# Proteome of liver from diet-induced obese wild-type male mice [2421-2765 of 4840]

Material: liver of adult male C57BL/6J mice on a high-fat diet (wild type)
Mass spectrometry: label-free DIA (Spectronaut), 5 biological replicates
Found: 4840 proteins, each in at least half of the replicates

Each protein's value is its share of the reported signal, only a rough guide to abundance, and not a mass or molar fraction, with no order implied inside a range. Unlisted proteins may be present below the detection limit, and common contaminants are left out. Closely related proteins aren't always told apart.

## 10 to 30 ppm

| gene | description |
| --- | --- |
| Abcb10 | ATP-binding cassette sub-family B member 10, mitochondrial |
| Abcd2 | ATP-binding cassette sub-family D member 2 |
| Ablim2 | Isoform of Q8BL65, Actin-binding LIM protein 2 |
| Acp2 | Lysosomal acid phosphatase |
| Acp6 | Lysophosphatidic acid phosphatase type 6 |
| Acsl4 | Long-chain-fatty-acid--CoA ligase 4 |
| Actr10 | Actin-related protein 10 |
| Adam23 | Disintegrin and metalloproteinase domain-containing protein 23 |
| Afdn | Afadin |
| Aga | N(4)-(beta-N-acetylglucosaminyl)-L-asparaginase |
| Agpat3 | 1-acyl-sn-glycerol-3-phosphate acyltransferase gamma |
| Ahcyl1 | S-adenosylhomocysteine hydrolase-like protein 1 |
| Ahnak | PDZ domain-containing protein |
| Aifm2 | Ferroptosis suppressor protein 1 |
| Akap9 | Isoform of Q70FJ1, PACT_coil_coil domain-containing protein |
| Aldh16a1 | Aldehyde dehydrogenase family 16 member A1 |
| Aldoc | Fructose-bisphosphate aldolase C |
| Ank2 | Ankyrin-2 |
| Anpep | Aminopeptidase N |
| Ap3b1 | AP-3 complex subunit beta-1 |
| Aqp9 | Aquaporin-9 |
| Arap1 | Arf-GAP with Rho-GAP domain, ANK repeat and PH domain-containing protein 1 |
| Arih1 | E3 ubiquitin-protein ligase ARIH1 |
| Arl3 | ADP-ribosylation factor-like protein 3 |
| Armt1 | Damage-control phosphatase ARMT1 |
| Arpc5l | Actin-related protein 2/3 complex subunit 5-like protein |
| Atxn2l | Ataxin-2-like protein |
| Bag1 | BAG family molecular chaperone regulator 1 |
| Baiap2l1 | BAR/IMD domain-containing adapter protein 2-like 1 |
| Bche | Cholinesterase |
| Bid | BH3-interacting domain death agonist |
| Brcc3 | Lys-63-specific deubiquitinase BRCC36 |
| C2cd2l | Phospholipid transfer protein C2CD2L |
| Cars1 | Cysteine--tRNA ligase, cytoplasmic |
| Cavin1 | Caveolae-associated protein 1 |
| Cbx3 | Chromobox protein homolog 3 |
| Ccdc50 | Coiled-coil domain-containing protein 50 |
| Ccdc85a | Coiled-coil domain-containing protein 85A |
| Cd2ap | CD2-associated protein |
| Cd36 | Platelet glycoprotein 4 |
| Cdc37l1 | Hsp90 co-chaperone Cdc37-like 1 |
| Cdk5rap2 | CDK5 regulatory subunit-associated protein 2 |
| Celf2 | CUGBP Elav-like family member 2 |
| Cep170b | Centrosomal protein of 170 kDa protein B |
| Cfb | Complement factor B |
| Chchd1 | Small ribosomal subunit protein mS37 |
| Chkb | Choline/ethanolamine kinase |
| Clptm1 | Putative lipid scramblase CLPTM1 |
| Cmc2 | COX assembly mitochondrial protein 2 homolog |
| Cmpk2 | UMP-CMP kinase 2, mitochondrial |
| Col4a2 | Collagen alpha-2(IV) chain |
| Copg2 | Coatomer subunit gamma-2 |
| Cops4 | COP9 signalosome complex subunit 4 |
| Copz1 | Coatomer subunit zeta-1 |
| Coq7 | NADPH-dependent 3-demethoxyubiquinone 3-hydroxylase, mitochondrial |
| Coro1a | Coronin-1A |
| Coro7 | Coronin-7 |
| Cox7a2l | Cytochrome c oxidase subunit 7A2-like, mitochondrial |
| Cpn2 | Carboxypeptidase N subunit 2 |
| Cpq | Carboxypeptidase Q |
| Cpsf6 | Isoform of Q6NVF9, Cleavage and polyadenylation specificity factor subunit 6 |
| Cr1l | Complement component receptor 1-like protein |
| Creld2 | Protein disulfide isomerase Creld2 |
| Cryzl1 | Quinone oxidoreductase-like protein 1 |
| Csrp3 | Cysteine and glycine-rich protein 3 |
| Ctcf | Transcriptional repressor CTCF |
| Cul2 | Cullin-2 |
| Cyp2c37 | Cytochrome P450 2C37 |
| Cyp7b1 | Cytochrome P450 7B1 |
| Cyp8b1 | 7-alpha-hydroxycholest-4-en-3-one 12-alpha-hydroxylase |
| Cyrib | CYFIP-related Rac1 interactor B |
| Dcun1d1 | DCN1-like protein 1 |
| Ddx6 | Probable ATP-dependent RNA helicase DDX6 |
| Dhodh | Dihydroorotate dehydrogenase (quinone), mitochondrial |
| Dhx30 | ATP-dependent RNA helicase DHX30 |
| Dmac2l | ATP synthase subunit s, mitochondrial |
| Dnaja3 | DnaJ homolog subfamily A member 3, mitochondrial |
| Dnajb2 | DnaJ homolog subfamily B member 2 |
| Dnajc7 | DnaJ homolog subfamily C member 7 |
| Dpp7 | Dipeptidyl peptidase 2 |
| Dusp23 | Dual specificity protein phosphatase 23 |
| Dync1li1 | Cytoplasmic dynein 1 light intermediate chain 1 |
| Ecm1 | Extracellular matrix protein 1 |
| Eif2a | Eukaryotic translation initiation factor 2A |
| Eif2b2 | Translation initiation factor eIF2B subunit beta |
| Eif4e3 | Eukaryotic translation initiation factor 4E type 3 |
| Eif4g2 | Isoform of Q62448, Eukaryotic translation initiation factor 4 gamma 2 |
| Elavl2 | ELAV-like protein 2 |
| Elp2 | Elongator complex protein 2 |
| Emc7 | Endoplasmic reticulum membrane protein complex subunit 7 |
| Emd | Emerin |
| Eml2 | Echinoderm microtubule-associated protein-like 2 |
| Enoph1 | Enolase-phosphatase E1 |
| Eny2 | Transcription and mRNA export factor ENY2 |
| Epb41l1 | Isoform of Q9Z2H5, FERM domain-containing protein |
| Erc2 | ERC protein 2 |
| Exosc10 | Exosome complex component 10 |
| Exosc9 | Exosome complex component RRP45 |
| F5 | Coagulation factor V |
| Faah | Fatty-acid amide hydrolase 1 |
| Fabp4 | Fatty acid-binding protein, adipocyte |
| Fads1 | Acyl-CoA (8-3)-desaturase |
| Farp2 | FERM, ARHGEF and pleckstrin domain-containing protein 2 |
| Fbxo6 | F-box only protein 6 |
| Fdx2 | Ferredoxin-2, mitochondrial |
| Fhit | Bis(5'-adenosyl)-triphosphatase |
| Frg1 | Protein FRG1 |
| Gabpb2 | GA-binding protein subunit beta-2 |
| Gar1 | H/ACA ribonucleoprotein complex subunit 1 |
| Gdi1 | Rab GDP dissociation inhibitor alpha |
| Glb1 | Beta-galactosidase |
| Glg1 | Golgi apparatus protein 1 |
| Glt1d1 | Glycosyltransferase 1 domain-containing protein 1 |
| Gm2a | Ganglioside GM2 activator |
| Gng12 | Guanine nucleotide-binding protein G(I)/G(S)/G(O) subunit gamma-12 |
| Golga1 | Golgin subfamily A member 1 |
| GOLGA7B | Golgin subfamily A member 7B |
| Gramd2b | GRAM domain-containing protein 2B |
| Grb14 | Growth factor receptor-bound protein 14 |
| Grb2 | Growth factor receptor-bound protein 2 |
| Grb7 | Growth factor receptor-bound protein 7 |
| Gtf2i | General transcription factor II-I |
| Gusb | Beta-glucuronidase |
| H3-5/H3-3a | Histone H3.3C |
| Hbs1l | HBS1-like protein |
| Hexb | Beta-hexosaminidase subunit beta |
| Hmgn2 | Non-histone chromosomal protein HMG-17 |
| Hmgn5 | High mobility group nucleosome-binding domain-containing protein 5 |
| Hnrnpa0 | Heterogeneous nuclear ribonucleoprotein A0 |
| Homer2 | Homer protein homolog 2 |
| Hpcal1 | Hippocalcin-like protein 1 |
| Igkv5-39 | Ig-like domain-containing protein |
| Iglc1 | Ig lambda-1 chain C region |
| Inpp4a | Isoform of Q9EPW0, Phosphatidylinositol-3,4-bisphosphate 4-phosphatase |
| Irgm2 | Immunity-related GTPase family M protein 2 |
| Iscu | Iron-sulfur cluster assembly enzyme ISCU |
| Itga5 | Integrin alpha-5 |
| Itm2b | Integral membrane protein 2B |
| Itpr1 | Inositol 1,4,5-trisphosphate-gated calcium channel ITPR1 |
| Itsn2 | Intersectin-2 |
| Kti12 | Protein KTI12 homolog |
| Ktn1 | Isoform of Q61595, Rib_recp_KP_reg domain-containing protein |
| Larp4 | La-related protein 4 |
| Lims2 | LIM and senescent cell antigen-like-containing domain protein 2 |
| Lpin1 | Phosphatidate phosphatase LPIN1 |
| Lrrfip2 | Isoform of Q91WK0, Leucine-rich repeat flightless-interacting protein 2 |
| Lsg1 | Large subunit GTPase 1 homolog |
| Magoh/Magohb | Protein mago nashi homolog |
| Maip1 | m-AAA protease-interacting protein 1, mitochondrial |
| Map2k1 | Dual specificity mitogen-activated protein kinase kinase 1 |
| Map2k3 | Dual specificity mitogen-activated protein kinase kinase 3 |
| Map2k4 | Dual specificity mitogen-activated protein kinase kinase 4 |
| Mapda | N6-Methyl-AMP deaminase |
| Mapk10 | Isoform of Q61831, Mitogen-activated protein kinase |
| Mapt | Isoform of P10637, Microtubule-associated protein |
| Mdp1 | Magnesium-dependent phosphatase 1 |
| Mfn1 | Mitofusin-1 |
| Mgam | Maltase-glucoamylase |
| MGI:1925941 | UPF0598 protein C8orf82 homolog |
| Mink1 | Misshapen-like kinase 1 |
| Mmaa | Methylmalonic aciduria type A homolog, mitochondrial |
| Mob1b | MOB kinase activator 1B |
| Mospd2 | Motile sperm domain-containing protein 2 |
| Mrpl14 | Large ribosomal subunit protein uL14m |
| Mrpl33 | Large ribosomal subunit protein bL33m |
| Mrpl39 | Large ribosomal subunit protein mL39 |
| Mrpl48 | Isoform of Q8JZS9, Ribosomal_S10 domain-containing protein |
| Mrpl9 | Large ribosomal subunit protein bL9m |
| Mrps16 | Small ribosomal subunit protein bS16m |
| Mrps18b | Small ribosomal subunit protein mS40 |
| Mrrf | Ribosome-recycling factor, mitochondrial |
| Mtif2 | Translation initiation factor IF-2, mitochondrial |
| Mtmr6 | Phosphatidylinositol-3,5-bisphosphate 3-phosphatase MTMR6 |
| Mvk | Mevalonate kinase |
| Myef2 | Myelin expression factor 2 |
| Myo5b | Unconventional myosin-Vb |
| Naa30 | N-alpha-acetyltransferase 30 |
| Nadk | NAD kinase |
| Naga | Alpha-N-acetylgalactosaminidase |
| Nagpa | N-acetylglucosamine-1-phosphodiester alpha-N-acetylglucosaminidase |
| Nat8f2 | N-acetyltransferase family 8 member 2 |
| Ndrg3 | Protein NDRG3 |
| Nedd4 | E3 ubiquitin-protein ligase NEDD4 |
| Nfib | Nuclear factor 1 B-type |
| Nfx1 | Transcriptional repressor NF-X1 |
| Nipsnap2 | Isoform of O55126, NIPSNAP domain-containing protein |
| Nkiras2 | NF-kappa-B inhibitor-interacting Ras-like protein 2 |
| Nmi | N-myc-interactor |
| Nop56 | Nucleolar protein 56 |
| Nsf | Vesicle-fusing ATPase |
| Nub1 | NEDD8 ultimate buster 1 |
| Nup155 | Nuclear pore complex protein Nup155 |
| Nup54 | Nuclear pore complex protein Nup54 |
| Orm1 | Alpha-1-acid glycoprotein 1 |
| Osbpl8 | Oxysterol-binding protein-related protein 8 |
| Osbpl9 | Oxysterol-binding protein-related protein 9 |
| P01644 | Ig kappa chain V-V region HP R16.7 |
| Parp1 | Isoform of P11103, Poly |
| Pcmtd1 | Protein-L-isoaspartate O-methyltransferase domain-containing protein 1 |
| Pde12 | 2',5'-phosphodiesterase 12 |
| Pdpk1 | 3-phosphoinositide-dependent protein kinase 1 |
| Pds5b | Sister chromatid cohesion protein PDS5 homolog B |
| Pfkl | ATP-dependent 6-phosphofructokinase, liver type |
| Phactr4 | Phosphatase and actin regulator 4 |
| Phf3 | PHD finger protein 3 |
| Pin4 | Peptidyl-prolyl cis-trans isomerase NIMA-interacting 4 |
| Pip5k1c | Isoform of O70161, PIPK domain-containing protein |
| Pla2g12b | Group XIIB secretory phospholipase A2-like protein |
| Plec | Plectin |
| Plxna1 | Plexin-A1 |
| Pnn | Pinin |
| Poldip3 | Polymerase delta-interacting protein 3 |
| Polr2a | DNA-directed RNA polymerase II subunit RPB1 |
| Ppfia1 | Ppfia1 protein |
| Ppfibp1 | Liprin-beta-1 |
| Ppil3 | Peptidyl-prolyl cis-trans isomerase-like 3 |
| Ppp1ca | Serine/threonine-protein phosphatase PP1-alpha catalytic subunit |
| Ppp1cc | Serine/threonine-protein phosphatase PP1-gamma catalytic subunit |
| Ppp1r12a | Protein phosphatase 1 regulatory subunit 12A |
| Ppp1r2 | Protein phosphatase inhibitor 2 |
| Ppp5c | Serine/threonine-protein phosphatase 5 |
| Prkacb | cAMP-dependent protein kinase catalytic subunit beta |
| Psd3 | PH and SEC7 domain-containing protein 3 |
| Psmd13 | 26S proteasome non-ATPase regulatory subunit 13 |
| Ptcd3 | Small ribosomal subunit protein mS39 |
| Ptges2 | Prostaglandin E synthase 2 |
| Ptk2 | Isoform of P34152, Non-specific protein-tyrosine kinase |
| Puf60 | Poly(U)-binding-splicing factor PUF60 |
| QNG1 | Queuosine 5'-phosphate N-glycosylase/hydrolase |
| Rab35 | Ras-related protein Rab-35 |
| Rac1 | Ras-related C3 botulinum toxin substrate 1 |
| Ralb | Ras-related protein Ral-B |
| Ranbp3 | Ran-binding protein 3 |
| Rap2b | Ras-related protein Rap-2b |
| Raph1 | Ras association (RalGDS/AF-6) and pleckstrin homology domains 1 |
| Rbm8a | RNA-binding protein 8A |
| Rbp1 | Retinol-binding protein 1 |
| Rbpms2 | RNA-binding protein with multiple splicing 2 |
| Rcc1 | Regulator of chromosome condensation |
| Rcc2 | Protein RCC2 |
| Rdh16f2 | Cis-retinol/3alpha hydroxysterol short-chain dehydrogenase-like protein |
| Rex1bd | Required for excision 1-B domain-containing protein |
| Rgs16 | Regulator of G-protein signaling 16 |
| Rhot2 | Mitochondrial Rho GTPase 2 |
| Rnf10 | E3 ubiquitin-protein ligase RNF10 |
| Rnf13 | E3 ubiquitin-protein ligase RNF13 |
| Rnf181 | E3 ubiquitin-protein ligase RNF181 |
| Rock2 | Isoform of P70336, Rho-associated protein kinase |
| rp9 | Retinitis pigmentosa 9 protein homolog |
| Rprd1b | Regulation of nuclear pre-mRNA domain-containing protein 1B |
| Rsu1 | Ras suppressor protein 1 |
| Ruvbl2 | RuvB-like 2 |
| S100a1 | Isoform of P56565, Protein S100 |
| Sars1 | Serine--tRNA ligase, cytoplasmic |
| Sbf1 | Myotubularin-related protein 5 |
| Scaf11 | RING-type domain-containing protein |
| Sdhaf4 | Succinate dehydrogenase assembly factor 4, mitochondrial |
| Sdr39u1 | Epimerase family protein SDR39U1 |
| Septin11 | Septin-11 |
| Serpinb1a | Leukocyte elastase inhibitor A |
| Sf3a3 | Splicing factor 3A subunit 3 |
| Sf3b3 | Splicing factor 3B subunit 3 |
| Sh3bgrl2 | SH3 domain-binding glutamic acid-rich-like protein 2 |
| Shpk | Sedoheptulokinase |
| Slc25a42 | Mitochondrial coenzyme A transporter SLC25A42 |
| Slc2a9 | Solute carrier family 2, facilitated glucose transporter member 9 |
| Slc30a9 | Proton-coupled zinc antiporter SLC30A9, mitochondrial |
| Slc38a4 | Sodium-coupled neutral amino acid transporter 4 |
| Smap2 | Stromal membrane-associated protein 2 |
| Smarcc1 | SWI/SNF complex subunit SMARCC1 |
| Smarcc2 | SWI/SNF complex subunit SMARCC2 |
| Snap23 | Synaptosomal-associated protein 23 |
| Snap47 | Synaptosomal-associated protein 47 |
| Snrnp200 | U5 small nuclear ribonucleoprotein 200 kDa helicase |
| Snta1 | Alpha-1-syntrophin |
| Snx18 | Isoform of Q91ZR2, Sorting nexin |
| Sorbs3 | Vinexin |
| Spryd7 | SPRY domain-containing protein 7 |
| Srp19 | Isoform of Q9D7A6, Signal recognition particle 19 kDa protein |
| Srrt | Serrate RNA effector molecule homolog |
| Stab2 | Stabilin-2 |
| Stard13 | StAR-related lipid transfer protein 13 |
| Stim1 | Stromal interaction molecule 1 |
| Stim2 | Stromal interaction molecule 2 |
| Stk38l | Serine/threonine-protein kinase 38-like |
| Stk4 | Serine/threonine-protein kinase 4 |
| Stx4 | Syntaxin-4 |
| Sugt1 | Protein SGT1 homolog |
| Syncrip | Heterogeneous nuclear ribonucleoprotein Q |
| Syne2 | Nesprin-2 |
| Tagln | Transgelin |
| Tbc1d24 | TBC1 domain family member 24 |
| Tbc1d9b | TBC1 domain family member 9B |
| Tbrg4 | FAST kinase domain-containing protein 4 |
| Tfg | PB1 domain-containing protein |
| Tial1 | Isoform of P70318, Nucleolysin TIAR |
| Tjp2 | Tight junction protein 2 |
| Tm7sf2 | Delta(14)-sterol reductase TM7SF2 |
| Tmed7 | GOLD domain-containing protein |
| Tmx1 | Thioredoxin-related transmembrane protein 1 |
| Tomm34 | Mitochondrial import receptor subunit TOM34 |
| Tor1aip1 | Torsin-1A-interacting protein 1 |
| Tpr | Nucleoprotein TPR |
| Tra2a | Transformer-2 protein homolog alpha |
| Tra2b | Transformer-2 protein homolog beta |
| Trap1 | Heat shock protein 75 kDa, mitochondrial |
| Trim2 | Tripartite motif-containing protein 2 |
| Trim25 | E3 ubiquitin/ISG15 ligase TRIM25 |
| Trim28 | Transcription intermediary factor 1-beta |
| Trnt1 | CCA tRNA nucleotidyltransferase 1, mitochondrial |
| Tsg101 | Tumor susceptibility gene 101 protein |
| Tspo | Translocator protein |
| Ttn | Isoform of A2ASS6, Titin |
| Tubg1 | Tubulin gamma-1 chain |
| Tvp23b | Golgi apparatus membrane protein TVP23 homolog B |
| Txlng | Gamma-taxilin |
| Txndc15 | Thioredoxin domain-containing protein 15 |
| Tysnd1 | Peroxisomal leader peptide-processing protease |
| Ube2i | SUMO-conjugating enzyme UBC9 |
| Ube2v2 | Ubiquitin-conjugating enzyme E2 variant 2 |
| Ube4a | Ubiquitin conjugation factor E4 A |
| Ublcp1 | Ubiquitin-like domain-containing CTD phosphatase 1 |
| Uevld | Ubiquitin-conjugating enzyme E2 variant 3 |
| Ufl1 | E3 UFM1-protein ligase 1 |
| Ugt2b34 | UDP-glucuronosyltransferase |
| Umps | Uridine 5'-monophosphate synthase |
| Uqcc2 | Ubiquinol-cytochrome c reductase complex assembly factor 2 |
| Uri1 | Unconventional prefoldin RPB5 interactor |
| Vars2 | Valine--tRNA ligase, mitochondrial |
| Vasp | Vasodilator-stimulated phosphoprotein |
| Vbp1 | Prefoldin subunit 3 |
| Vps25 | Vacuolar protein-sorting-associated protein 25 |
| Vta1 | Vacuolar protein sorting-associated protein VTA1 homolog |
| Washc2 | WASH complex subunit 2 |
| Wbp2 | WW domain-binding protein 2 |
| Wipi2 | WD repeat domain phosphoinositide-interacting protein 2 |
| Wnk1 | Serine/threonine-protein kinase WNK1 |
| Xrcc6 | X-ray repair cross-complementing protein 6 |
| Yap1 | Transcriptional coactivator YAP1 |
| Yme1l1 | ATP-dependent zinc metalloprotease YME1L1 |
| Ythdf3 | YTH domain-containing family protein 3 |
| Ywhah | 14-3-3 protein eta |
| Zcchc24 | Zinc finger CCHC domain-containing protein 24 |
| Zfp36l1 | mRNA decay activator protein ZFP36L1 |
| Zfyve1 | Zinc finger FYVE domain-containing protein 1 |